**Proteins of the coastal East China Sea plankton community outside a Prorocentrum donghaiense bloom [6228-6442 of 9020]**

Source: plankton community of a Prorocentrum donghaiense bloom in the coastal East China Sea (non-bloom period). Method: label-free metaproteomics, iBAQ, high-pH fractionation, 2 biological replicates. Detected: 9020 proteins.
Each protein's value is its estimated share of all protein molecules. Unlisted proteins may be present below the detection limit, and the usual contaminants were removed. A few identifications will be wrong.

| Rank | Gene or accession | Description | Matched species | Share (ppm) | Found in |
| --- | --- | --- | --- | --- | --- |
| 6228 | Unigene21882_All | 1-1070 152 3361 hypothetical protein MIMGU_mgv1a000635mg | Erythranthe guttata | 4.9 | 2/2 |
| 6229 | CL30161.Contig3_All | 1-495 102 1586 hypothetical protein EMIHUDRAFT_70323 | Emiliania huxleyi | 4.9 | 2/2 |
| 6230 | CL43992.Contig5_All | 1-528 171 1754 Cupredoxin | Ostreococcus tauri | 4.9 | 2/2 |
| 6231 | CL777.Contig7_All | 1-288 5 868 hypothetical protein PHYSODRAFT_348148 | Phytophthora sojae | 4.9 | 1/2 |
| 6232 | CL64835.Contig2_All | 1-347 12 1052 malate dehydrogenase | Heterocapsa triquetra | 4.9 | 1/2 |
| 6233 | CL32725.Contig1_All |  |  | 4.9 | 2/2 |
| 6234 | CL61304.Contig10_All | 1-420 1 1260 hypothetical protein THAPSDRAFT_28496 | Thalassiosira pseudonana | 4.9 | 2/2 |
| 6235 | Unigene115659_All |  |  | 4.9 | 2/2 |
| 6236 | Unigene16846_All | 1-536 50 1657 mitochondrial ATPase, inner membrane | Thalassiosira pseudonana | 4.9 | 1/2 |
| 6237 | CL12022.Contig5_All | 1-280 190 1029 cell surface protein p43 | Lingulodinium polyedrum | 4.9 | 1/2 |
| 6238 | Unigene43735_All | 1-632 134 2029 unnamed protein product | Blastocystis hominis | 4.9 | 2/2 |
| 6239 | CL27947.Contig3_All | 1-292 68 943 mitochondrial 2-oxoglutarate/malate translocator | Karlodinium veneficum | 4.9 | 1/2 |
| 6240 | Unigene99222_All | 1-164 157 648 hypothetical protein GUITHDRAFT_108628 | Guillardia theta | 4.9 | 2/2 |
| 6241 | Unigene162608_All | 1-285 69 923 predicted protein | Phaeodactylum tricornutum | 4.9 | 2/2 |
| 6242 | CL54716.Contig3_All | 1-298 364 1257 hypothetical protein EMIHUDRAFT_247218 | Emiliania huxleyi | 4.9 | 2/2 |
| 6243 | Unigene182426_All | 1-384 71 1222 Peptidase S16, lon N-terminal | Ostreococcus tauri | 4.9 | 1/2 |
| 6244 | CL17666.Contig5_All | 1-332 113 1108 hypothetical protein H310_00449 | Aphanomyces invadans | 4.9 | 2/2 |
| 6245 | Unigene43250_All | 1-645 12 1946 PREDICTED: stromal 70 kDa heat shock-related protein, chloroplastic | Nelumbo nucifera | 4.9 | 2/2 |
| 6246 | CL5048.Contig2_All | 1-113 98 436 unknown | Heterocapsa triquetra | 4.9 | 1/2 |
| 6247 | Unigene137303_All | 1-499 38 1534 bifunctional dihydrofolate reductase-thymidylate synthase 2 / DHFR-TS (ISS) | Ostreococcus tauri | 4.9 | 2/2 |
| 6248 | Unigene173694_All | 1-103 58 366 conserved hypothetical protein | Karlodinium veneficum | 4.9 | 1/2 |
| 6249 | Unigene126610_All |  |  | 4.9 | 2/2 |
| 6250 | CL21312.Contig1_All | 1-504 200 1711 mitochondrial F-type ATPase F1 subunit alpha, precursor | Cyanidioschyzon merolae | 4.9 | 2/2 |
| 6251 | CL3009.Contig3_All | 1-271 60 872 manganese superoxide dismutase | Symbiodinium sp. C15 | 4.9 | 2/2 |
| 6252 | Unigene107457_All | 1-174 176 697 cytochrome b6-f complex iron-sulfur subunit | Nannochloropsis gaditana | 4.8 | 1/2 |
| 6253 | CL68812.Contig3_All | 1-540 58 1677 ATP-dependent RNA helicase DBP2, putative | Chondrus crispus | 4.8 | 2/2 |
| 6254 | CL40078.Contig1_All | 1-205 5 619 light-harvesting protein, partial | Symbiodinium sp. C3 | 4.8 | 1/2 |
| 6255 | CL55653.Contig1_All | 1-316 61 1008 transaldolase | Thalassiosira pseudonana | 4.8 | 2/2 |
| 6256 | Unigene140156_All | 1-115 155 499 chloroplast 50S ribosomal protein 17 | Ectocarpus siliculosus | 4.8 | 1/2 |
| 6257 | Unigene120282_All | 1-538 196 1809 hypothetical protein PHYSODRAFT_554415 | Phytophthora sojae | 4.8 | 2/2 |
| 6258 | Unigene407969_All | 1-114 60 401 acidic ribosomal protein P2 | Pfiesteria piscicida | 4.8 | 1/2 |
| 6259 | CL23027.Contig3_All | 1-267 47 847 hypothetical protein THAOC_37364 | Thalassiosira oceanica | 4.8 | 1/2 |
| 6260 | CL68417.Contig4_All | 1-482 3 1448 hypothetical protein AURANDRAFT_39495 | Aureococcus anophagefferens | 4.8 | 2/2 |
| 6261 | Unigene99707_All | 1-204 542 1153 hypothetical protein THAOC_21132 | Thalassiosira oceanica | 4.8 | 2/2 |
| 6262 | CL31201.Contig2_All |  |  | 4.8 | 2/2 |
| 6263 | Unigene97988_All | 1-376 171 1298 hypothetical protein GUITHDRAFT_159541 | Guillardia theta | 4.8 | 2/2 |
| 6264 | Unigene123345_All | 1-351 233 1285 protochlorophyllide oxidoreductase | Guillardia theta | 4.8 | 2/2 |
| 6265 | Unigene26514_All |  |  | 4.8 | 1/2 |
| 6266 | Unigene145618_All | 1-275 3 827 PREDICTED: serine/threonine-protein kinase prpf4B isoform X2 | Nicotiana sylvestris | 4.8 | 2/2 |
| 6267 | Unigene24871_All | 1-142 268 693 unknown | Prorocentrum minimum | 4.8 | 1/2 |
| 6268 | Unigene64187_All | 1-425 747 2021 Beta-hexosaminidase, putative | Ricinus communis | 4.8 | 2/2 |
| 6269 | Unigene669776_All | 1-734 89 2290 predicted protein | Micromonas sp. RCC299 | 4.8 | 2/2 |
| 6270 | Unigene3198_All | 1-525 19 1593 putative ubiquinone biosynthesis protein | Emiliania huxleyi | 4.8 | 2/2 |
| 6271 | Unigene70287_All |  | Brassica napus | 4.8 | 2/2 |
| 6272 | Unigene103664_All | 1-227 78 758 GSH-dependent dehydroascorbate reductase, monomeric enzymes catalyzing the reduction of DHA into asc | Ectocarpus siliculosus | 4.8 | 1/2 |
| 6273 | Unigene47643_All |  |  | 4.8 | 2/2 |
| 6274 | CL4864.Contig3_All | 1-256 62 829 triose-phosphate isomerase | Emiliania huxleyi | 4.8 | 1/2 |
| 6275 | Unigene157659_All | 1-882 115 2760 membrane alanyl aminopeptidase | Ectocarpus siliculosus | 4.8 | 2/2 |
| 6276 | Unigene1798_All | 1-703 135 2243 atp-dependent rna helicase ddx55 | Nannochloropsis gaditana | 4.8 | 2/2 |
| 6277 | Unigene283508_All | 1-139 56 472 hypothetical protein SPRG_14964 | Saprolegnia parasitica | 4.8 | 1/2 |
| 6278 | Unigene9640_All | 1-258 26 799 PREDICTED: 40S ribosomal protein S4-1-like | Musa acuminata | 4.8 | 1/2 |
| 6279 | Unigene81854_All | 1-533 44 1642 Ca2 :Cation Antiporter (CaCA) Family | Phytophthora infestans | 4.8 | 2/2 |
| 6280 | Unigene119152_All | 1-387 59 1219 hypothetical protein EMIHUDRAFT_113409 | Emiliania huxleyi | 4.8 | 1/2 |
| 6281 | CL60109.Contig3_All | 1-338 287 1300 hypothetical protein CHLNCDRAFT_22513 | Chlorella variabilis | 4.8 | 2/2 |
| 6282 | Unigene98405_All |  |  | 4.8 | 2/2 |
| 6283 | CL44332.Contig2_All | 1-365 887 1981 fructose-2,6-bisphophatase | Emiliania huxleyi | 4.8 | 1/2 |
| 6284 | CL54991.Contig3_All | 1-250 83 832 hypothetical protein SDRG_01744 | Saprolegnia diclina | 4.8 | 2/2 |
| 6285 | CL10500.Contig1_All | 1-329 424 1410 S-adenosyl-L-methionine-dependent methyltransferase | Coccomyxa subellipsoidea | 4.8 | 2/2 |
| 6286 | Unigene158946_All | 1-553 140 1798 hypothetical protein EMIHUDRAFT_215588 | Emiliania huxleyi | 4.8 | 2/2 |
| 6287 | CL8837.Contig1_All | 1-267 47 847 hypothetical protein EMIHUDRAFT_356503 | Emiliania huxleyi | 4.8 | 2/2 |
| 6288 | CL34165.Contig2_All | 1-264 49 840 hypothetical protein EMIHUDRAFT_215122 | Emiliania huxleyi | 4.7 | 2/2 |
| 6289 | Unigene97888_All | 1-318 6 959 hypothetical protein CARUB_v10016822mg | Capsella rubella | 4.7 | 1/2 |
| 6290 | Unigene117008_All |  | Crypthecodinium cohnii | 4.7 | 2/2 |
| 6291 | CL9560.Contig2_All | 1-246 3 740 PREDICTED: pumilio homolog 5-like isoform X2 | Malus domestica | 4.7 | 1/2 |
| 6292 | CL13997.Contig5_All | 1-746 68 2305 hypothetical protein VOLCADRAFT_80229 | Volvox carteri | 4.7 | 2/2 |
| 6293 | Unigene3857_All | 1-280 240 1079 hypothetical protein EMIHUDRAFT_214039 | Emiliania huxleyi | 4.7 | 2/2 |
| 6294 | CL60417.Contig2_All | 1-243 104 832 hypothetical protein GUITHDRAFT_79999 | Guillardia theta | 4.7 | 2/2 |
| 6295 | CL51361.Contig1_All | 1-348 481 1524 hypothetical protein AURANDRAFT_70874 | Aureococcus anophagefferens | 4.7 | 1/2 |
| 6296 | Unigene137662_All |  |  | 4.7 | 1/2 |
| 6297 | Unigene119451_All | 1-299 71 967 serine/threonine-protein phosphatase | Aphanomyces astaci | 4.7 | 2/2 |
| 6298 | Unigene162006_All | 1-415 50 1294 predicted protein | Micromonas pusilla | 4.7 | 2/2 |
| 6299 | CL3132.Contig1_All |  |  | 4.7 | 1/2 |
| 6300 | Unigene268909_All | 1-352 25 1080 PREDICTED: RNA-binding protein Nova-2-like isoform X1 | Brassica rapa | 4.7 | 2/2 |
| 6301 | Unigene165187_All | 1-189 2 568 hypothetical protein AURANDRAFT_52027 | Aureococcus anophagefferens | 4.7 | 1/2 |
| 6302 | Unigene143565_All | 1-273 204 1022 putative bifunctional nuclease precursor | Zea mays | 4.7 | 2/2 |
| 6303 | Unigene165600_All | 1-240 10 729 hypothetical protein VOLCADRAFT_79001 | Volvox carteri | 4.7 | 2/2 |
| 6304 | Unigene102917_All | 1-159 53 529 PREDICTED: trafficking protein particle complex subunit 6B-like | Glycine max | 4.7 | 2/2 |
| 6305 | Unigene3999_All | 1-301 39 941 oxygen-evolving enhancer 1 | Heterosigma akashiwo | 4.7 | 2/2 |
| 6306 | Unigene44012_All | 1-130 57 446 40S ribosomal protein S15A | Galdieria sulphuraria | 4.7 | 2/2 |
| 6307 | Unigene16349_All | 1-176 25 552 predicted protein | Thalassiosira pseudonana | 4.7 | 2/2 |
| 6308 | CL67470.Contig3_All | 1-300 181 1080 predicted protein, partial | Micromonas pusilla | 4.7 | 2/2 |
| 6309 | Unigene100653_All | 1-433 128 1426 poly-A RNA export protein DBP5 | Chondrus crispus | 4.7 | 2/2 |
| 6310 | CL20388.Contig3_All | 1-514 178 1719 predicted protein | Micromonas sp. RCC299 | 4.7 | 1/2 |
| 6311 | Unigene158017_All | 1-318 449 1402 hypothetical protein THAOC_11293 | Thalassiosira oceanica | 4.7 | 2/2 |
| 6312 | CL2909.Contig4_All | 1-664 144 2135 glutamine amidotransferase | Emiliania huxleyi | 4.7 | 2/2 |
| 6313 | Unigene623118_All | 1-183 3 551 l-lactate dehydrogenase | Thalassiosira pseudonana | 4.7 | 2/2 |
| 6314 | Unigene119930_All | 1-361 188 1270 hypothetical protein EMIHUDRAFT_212502 | Emiliania huxleyi | 4.7 | 1/2 |
| 6315 | CL68872.Contig3_All | 1-300 429 1328 hypothetical protein EMIHUDRAFT_114365 | Emiliania huxleyi | 4.7 | 2/2 |
| 6316 | Unigene71299_All | 1-219 76 732 hypothetical protein THAOC_24111 | Thalassiosira oceanica | 4.7 | 2/2 |
| 6317 | Unigene136728_All | 1-216 155 802 unnamed protein product | Blastocystis hominis | 4.7 | 1/2 |
| 6318 | Unigene495160_All | 1-229 56 742 hypothetical protein THAOC_19184 | Thalassiosira oceanica | 4.7 | 2/2 |
| 6319 | CL16356.Contig1_All |  | Emiliania huxleyi | 4.6 | 2/2 |
| 6320 | Unigene162707_All | 1-164 152 643 hypothetical protein THAOC_02615 | Thalassiosira oceanica | 4.6 | 1/2 |
| 6321 | CL62870.Contig2_All | 1-897 168 2858 hypothetical protein PHYSODRAFT_346620 | Phytophthora sojae | 4.6 | 2/2 |
| 6322 | CL706.Contig31_All | 1-130 64 453 ribosomal protein L21 | Karlodinium veneficum | 4.6 | 1/2 |
| 6323 | CL35082.Contig2_All | 1-239 62 778 DNA damage checkpoint protein rad24 | Alexandrium fundyense | 4.6 | 2/2 |
| 6324 | CL35644.Contig3_All | 1-276 119 946 regulator of telomere elongation helicase | Emiliania huxleyi | 4.6 | 2/2 |
| 6325 | Unigene180406_All | 1-595 135 1919 PREDICTED: putative phagocytic receptor 1b | Eucalyptus grandis | 4.6 | 2/2 |
| 6326 | CL9187.Contig2_All | 1-465 49 1443 predicted protein | Thalassiosira pseudonana | 4.6 | 2/2 |
| 6327 | CL209.Contig5_All | 1-301 3 905 hypothetical protein GUITHDRAFT_150645 | Guillardia theta | 4.6 | 1/2 |
| 6328 | CL14051.Contig1_All | 1-289 66 932 predicted protein | Phaeodactylum tricornutum | 4.6 | 1/2 |
| 6329 | Unigene42582_All | 1-603 6 1814 hypothetical protein EMIHUDRAFT_451801 | Emiliania huxleyi | 4.6 | 2/2 |
| 6330 | CL29267.Contig1_All | 1-114 69 410 unknown | Oxyrrhis marina | 4.6 | 1/2 |
| 6331 | CL53424.Contig1_All | 1-965 365 3259 PREDICTED: cation-chloride cotransporter 1-like | Brachypodium distachyon | 4.6 | 2/2 |
| 6332 | Unigene101319_All | 1-328 507 1490 glyoxalase domain containing protein | Ectocarpus siliculosus | 4.6 | 1/2 |
| 6333 | CL14008.Contig3_All | 1-397 103 1293 conserved hypothetical protein | Phytophthora infestans | 4.6 | 2/2 |
| 6334 | Unigene167031_All | 1-896 15 2702 hypothetical protein SELMODRAFT_133937 | Selaginella moellendorffii | 4.6 | 2/2 |
| 6335 | Unigene1474_All | 1-607 68 1888 hypothetical protein SELMODRAFT_425597 | Selaginella moellendorffii | 4.6 | 2/2 |
| 6336 | Unigene62452_All | 1-261 519 1301 unknown protein | Bathycoccus prasinos | 4.6 | 2/2 |
| 6337 | Unigene59966_All | 1-240 5 724 predicted protein | Micromonas sp. RCC299 | 4.6 | 2/2 |
| 6338 | CL8767.Contig2_All | 1-318 24 977 hypothetical protein EMIHUDRAFT_456254 | Emiliania huxleyi | 4.6 | 2/2 |
| 6339 | CL56649.Contig1_All | 1-271 25 837 predicted protein | Thalassiosira pseudonana | 4.6 | 2/2 |
| 6340 | Unigene62535_All | 1-529 90 1676 hypothetical protein L914_09910 | Phytophthora parasitica | 4.6 | 2/2 |
| 6341 | Unigene95203_All | 1-201 103 705 hypothetical protein THAOC_08971 | Thalassiosira oceanica | 4.6 | 1/2 |
| 6342 | Unigene41723_All | 1-767 423 2723 PREDICTED: nucleolar complex protein 2 homolog | Musa acuminata | 4.6 | 1/2 |
| 6343 | CL26651.Contig3_All |  |  | 4.6 | 2/2 |
| 6344 | Unigene138221_All | 1-212 378 1013 PREDICTED: CBL-interacting protein kinase 18-like isoform X1 | Solanum tuberosum | 4.6 | 2/2 |
| 6345 | CL20119.Contig1_All | 1-209 38 664 hypothetical protein EMIHUDRAFT_442198 | Emiliania huxleyi | 4.6 | 1/2 |
| 6346 | CL27601.Contig1_All |  |  | 4.6 | 1/2 |
| 6347 | CL6402.Contig3_All | 1-177 52 582 Metallo-dependent phosphatase | Coccomyxa subellipsoidea | 4.6 | 2/2 |
| 6348 | Unigene170772_All |  |  | 4.6 | 1/2 |
| 6349 | CL5651.Contig1_All | 1-339 189 1205 hypothetical protein SELMODRAFT_89938 | Selaginella moellendorffii | 4.6 | 2/2 |
| 6350 | Unigene137518_All | 1-401 105 1307 conserved hypothetical protein | Karlodinium veneficum | 4.6 | 2/2 |
| 6351 | CL35121.Contig2_All | 1-270 63 872 delta( )-delta( )-dienoyl- mitochondrial-like protein | Nannochloropsis gaditana | 4.6 | 2/2 |
| 6352 | Unigene182198_All | 1-437 87 1397 hypothetical protein PHYSODRAFT_537874 | Phytophthora sojae | 4.5 | 1/2 |
| 6353 | Unigene118035_All |  |  | 4.5 | 2/2 |
| 6354 | Unigene23891_All | 1-601 149 1951 predicted protein | Ostreococcus lucimarinus | 4.5 | 2/2 |
| 6355 | Unigene68746_All |  |  | 4.5 | 2/2 |
| 6356 | CL35439.Contig1_All | 1-408 136 1359 aspartate aminotransferase | Thalassiosira pseudonana | 4.5 | 1/2 |
| 6357 | Unigene28664_All | 1-288 142 1005 hypothetical protein THAOC_04277 | Thalassiosira oceanica | 4.5 | 2/2 |
| 6358 | Unigene99244_All | 1-492 120 1595 hypothetical protein AURANDRAFT_66924 | Aureococcus anophagefferens | 4.5 | 2/2 |
| 6359 | Unigene141067_All | 1-491 96 1568 hypothetical protein EMIHUDRAFT_101062 | Emiliania huxleyi | 4.5 | 2/2 |
| 6360 | Unigene181135_All | 1-292 66 941 mitochondrial tricarboxylate transporter-like protein 2 | Karlodinium veneficum | 4.5 | 2/2 |
| 6361 | CL35048.Contig1_All | 1-237 55 765 hypothetical protein THAOC_29315 | Thalassiosira oceanica | 4.5 | 1/2 |
| 6362 | Unigene175765_All | 1-118 85 438 putative mitochondrial ADP/ATP translocase | Pyrocystis lunula | 4.5 | 2/2 |
| 6363 | Unigene158312_All | 1-655 126 2090 ABC transporter C family member 2 | Auxenochlorella protothecoides | 4.5 | 2/2 |
| 6364 | CL15577.Contig2_All |  |  | 4.5 | 2/2 |
| 6365 | Unigene263016_All |  |  | 4.5 | 1/2 |
| 6366 | Unigene20516_All | 1-190 864 1433 hypothetical protein EMIHUDRAFT_453068 | Emiliania huxleyi | 4.5 | 1/2 |
| 6367 | Unigene42338_All | 1-476 174 1601 glycosyl hydrolase family 1 | Nannochloropsis gaditana | 4.5 | 2/2 |
| 6368 | Unigene399081_All | 1-176 1 528 PREDICTED: stomatin-like protein 2, mitochondrial isoform X2 | Malus domestica | 4.5 | 2/2 |
| 6369 | Unigene193634_All | 1-81 28 270 peridinin chlorophyll-a binding protein apoprotein precursor | Symbiodinium kawagutii | 4.5 | 1/2 |
| 6370 | Unigene178436_All | 1-176 190 717 hypothetical protein AURANDRAFT_62234 | Aureococcus anophagefferens | 4.5 | 2/2 |
| 6371 | CL23853.Contig2_All | 1-249 87 833 predicted protein | Bathycoccus prasinos | 4.5 | 2/2 |
| 6372 | CL62649.Contig1_All | 1-260 50 829 predicted protein | Physcomitrella patens | 4.5 | 2/2 |
| 6373 | Unigene6670_All | 1-241 103 825 hypothetical protein H310_06206 | Aphanomyces invadans | 4.5 | 2/2 |
| 6374 | Unigene25993_All |  |  | 4.5 | 2/2 |
| 6375 | PBA1 | 1-199 191 787 Proteasome subunit beta type-6 | Arabidopsis thaliana | 4.5 | 2/2 |
| 6376 | Unigene15693_All | 1-225 261 935 chloroplast light harvesting protein isoform 4 | Karlodinium veneficum | 4.5 | 2/2 |
| 6377 | Unigene22057_All | 1-311 37 969 hypothetical protein F443_03599 | Phytophthora parasitica | 4.5 | 1/2 |
| 6378 | Unigene142867_All | 1-330 81 1070 NADPH:quinone oxidoreductase | Ectocarpus siliculosus | 4.5 | 2/2 |
| 6379 | Unigene162108_All | 1-255 78 842 PREDICTED: rRNA-processing protein UTP23 homolog isoform X1 | Phoenix dactylifera | 4.5 | 1/2 |
| 6380 | CL24400.Contig3_All | 1-905 146 2860 predicted protein | Physcomitrella patens | 4.5 | 2/2 |
| 6381 | Unigene36750_All | 1-165 2 496 cytosolic adenylate kinase | Coccomyxa subellipsoidea | 4.5 | 1/2 |
| 6382 | Unigene163292_All | 1-198 75 668 FKBP type peptidylprolyl isomerase | Emiliania huxleyi | 4.5 | 1/2 |
| 6383 | Unigene157891_All | 1-559 52 1728 hypothetical protein PHYSODRAFT_497564 | Phytophthora sojae | 4.5 | 2/2 |
| 6384 | CL1101.Contig10_All | 1-504 2 1513 cell division cycle 48 protein | Prorocentrum minimum | 4.5 | 2/2 |
| 6385 | CL40107.Contig4_All | 1-208 52 675 cyclophilin-like protein | Pfiesteria piscicida | 4.4 | 2/2 |
| 6386 | CL67317.Contig1_All | 1-206 41 658 hypothetical protein EMIHUDRAFT_446072 | Emiliania huxleyi | 4.4 | 2/2 |
| 6387 | Unigene20376_All | 1-289 7 873 pyruvate phosphate dikinase (PPDK) / phosphoenolpyruvate synthase | Galdieria sulphuraria | 4.4 | 1/2 |
| 6388 | Unigene85071_All |  |  | 4.4 | 2/2 |
| 6389 | CL7959.Contig6_All | 1-239 85 801 hypothetical protein PHYSODRAFT_322344 | Phytophthora sojae | 4.4 | 1/2 |
| 6390 | Unigene179685_All | 1-120 12 371 hypothetical protein SELMODRAFT_76653 | Selaginella moellendorffii | 4.4 | 1/2 |
| 6391 | CL380.Contig9_All | 1-780 82 2421 hypothetical protein GUITHDRAFT_160160 | Guillardia theta | 4.4 | 2/2 |
| 6392 | CL11549.Contig4_All | 1-310 186 1115 hypothetical protein Esi_0395_0015 | Ectocarpus siliculosus | 4.4 | 2/2 |
| 6393 | Unigene60435_All | 1-222 387 1052 Mechanosensitive ion channel MscS, transmembrane-2 | Ostreococcus tauri | 4.4 | 2/2 |
| 6394 | CL3674.Contig1_All |  |  | 4.4 | 2/2 |
| 6395 | Unigene43574_All | 1-389 209 1375 hypothetical protein PHYSODRAFT_472086 | Phytophthora sojae | 4.4 | 2/2 |
| 6396 | Unigene355810_All | 1-310 64 993 hypothetical protein SORBIDRAFT_02g039270 | Sorghum bicolor | 4.4 | 2/2 |
| 6397 | Unigene139645_All | 1-231 72 764 unnamed protein product | Blastocystis hominis | 4.4 | 1/2 |
| 6398 | Unigene43039_All | 1-252 87 842 hypothetical protein VOLCADRAFT_96068 | Volvox carteri | 4.4 | 1/2 |
| 6399 | Unigene43154_All | 1-518 2 1555 hypothetical protein COCSUDRAFT_36053 | Coccomyxa subellipsoidea | 4.4 | 2/2 |
| 6400 | Unigene20696_All | 1-461 650 2032 chloroplast acetolactate synthase | Heterocapsa triquetra | 4.4 | 2/2 |
| 6401 | Unigene62397_All | 1-312 444 1379 hypothetical protein SELMODRAFT_2593, partial | Selaginella moellendorffii | 4.4 | 2/2 |
| 6402 | CL24042.Contig3_All | 1-389 63 1229 calponin domain-containing protein | Noctiluca scintillans | 4.4 | 2/2 |
| 6403 | CL63474.Contig2_All | 1-220 39 698 predicted protein | Phaeodactylum tricornutum | 4.4 | 1/2 |
| 6404 | Unigene143753_All | 1-248 88 831 hypothetical protein CHLREDRAFT_176879 | Chlamydomonas reinhardtii | 4.4 | 1/2 |
| 6405 | Unigene310306_All |  |  | 4.4 | 1/2 |
| 6406 | Unigene117069_All | 1-207 2 622 predicted protein | Micromonas sp. RCC299 | 4.4 | 2/2 |
| 6407 | CL37442.Contig3_All | 1-283 104 952 conserved unknown protein | Ectocarpus siliculosus | 4.4 | 2/2 |
| 6408 | Unigene100553_All | 1-252 274 1029 conserved unknown protein | Ectocarpus siliculosus | 4.4 | 2/2 |
| 6409 | CL1287.Contig5_All |  |  | 4.4 | 1/2 |
| 6410 | Unigene79736_All | 1-607 173 1993 hypothetical protein H310_08411 | Aphanomyces invadans | 4.4 | 2/2 |
| 6411 | Unigene167525_All | 1-177 26 556 predicted protein | Hordeum vulgare | 4.4 | 2/2 |
| 6412 | CL56137.Contig2_All | 1-378 84 1217 tubular mastigoneme protein | Ochromonas danica | 4.4 | 2/2 |
| 6413 | CL19226.Contig1_All | 1-540 39 1658 30S ribosomal protein S1 | Ectocarpus siliculosus | 4.4 | 2/2 |
| 6414 | CL56271.Contig2_All | 1-202 801 1406 hypothetical protein AURANDRAFT_66097 | Aureococcus anophagefferens | 4.4 | 2/2 |
| 6415 | Unigene4697_All | 1-651 90 2042 starch branching enzyme II | Bathycoccus prasinos | 4.4 | 2/2 |
| 6416 | CL65617.Contig2_All | 1-295 73 957 unnamed protein product | Albugo candida | 4.4 | 1/2 |
| 6417 | CL23993.Contig1_All | 1-171 137 649 hypothetical protein EMIHUDRAFT_114884 | Emiliania huxleyi | 4.4 | 1/2 |
| 6418 | Unigene420106_All |  |  | 4.4 | 1/2 |
| 6419 | Unigene181293_All | 1-372 109 1224 conserved unknown protein | Ectocarpus siliculosus | 4.4 | 2/2 |
| 6420 | Unigene189541_All |  |  | 4.3 | 1/2 |
| 6421 | rpl1 | 1-185 95 649 50S ribosomal protein L1, chloroplastic | Rhodomonas salina | 4.3 | 1/2 |
| 6422 | Unigene48351_All | 1-503 65 1573 predicted protein | Bathycoccus prasinos | 4.3 | 2/2 |
| 6423 | Unigene441311_All | 1-133 14 412 unnamed protein product | Albugo candida | 4.3 | 1/2 |
| 6424 | Unigene158221_All | 1-137 279 689 unknown | Prorocentrum minimum | 4.3 | 1/2 |
| 6425 | Unigene452338_All | 1-613 3 1841 Dynein heavy chain family dynein heavy chain | Ectocarpus siliculosus | 4.3 | 2/2 |
| 6426 | CL60564.Contig1_All | 1-698 47 2140 predicted protein | Micromonas sp. RCC299 | 4.3 | 2/2 |
| 6427 | Unigene110697_All |  |  | 4.3 | 2/2 |
| 6428 | CL17820.Contig6_All | 1-196 400 987 unknown | Prorocentrum minimum | 4.3 | 1/2 |
| 6429 | Unigene147725_All | 1-620 228 2087 hypothetical protein CARUB_v10003982mg | Capsella rubella | 4.3 | 2/2 |
| 6430 | Unigene61791_All | 1-524 134 1705 Poly(A) polymerase | Medicago truncatula | 4.3 | 2/2 |
| 6431 | Unigene27179_All | 1-267 102 902 predicted protein | Phaeodactylum tricornutum | 4.3 | 2/2 |
| 6432 | CL50495.Contig2_All | 1-205 288 902 hypothetical protein AURANDRAFT_65840 | Aureococcus anophagefferens | 4.3 | 2/2 |
| 6433 | Unigene184522_All | 1-187 129 689 hypothetical protein GUITHDRAFT_159919 | Guillardia theta | 4.3 | 2/2 |
| 6434 | Unigene42696_All | 1-560 124 1803 glycoside hydrolase family 5 protein | Micromonas sp. RCC299 | 4.3 | 2/2 |
| 6435 | Unigene84084_All | 1-174 122 643 hypothetical protein EMIHUDRAFT_104158 | Emiliania huxleyi | 4.3 | 1/2 |
| 6436 | Unigene116544_All | 1-604 179 1990 predicted protein | Thalassiosira pseudonana | 4.3 | 2/2 |
| 6437 | CL68616.Contig1_All | 1-590 271 2040 predicted protein | Micromonas sp. RCC299 | 4.3 | 2/2 |
| 6438 | Unigene181807_All | 1-209 177 803 unnamed protein product | Albugo candida | 4.3 | 1/2 |
| 6439 | Unigene85840_All |  |  | 4.3 | 1/2 |
| 6440 | Unigene84830_All | 1-308 375 1298 hypothetical protein AURANDRAFT_38992 | Aureococcus anophagefferens | 4.3 | 1/2 |
| 6441 | CL32891.Contig8_All | 1-417 65 1315 predicted protein | Micromonas sp. RCC299 | 4.3 | 1/2 |
| 6442 | CL23267.Contig4_All | 1-186 284 841 hypothetical protein EMIHUDRAFT_217790 | Emiliania huxleyi | 4.3 | 2/2 |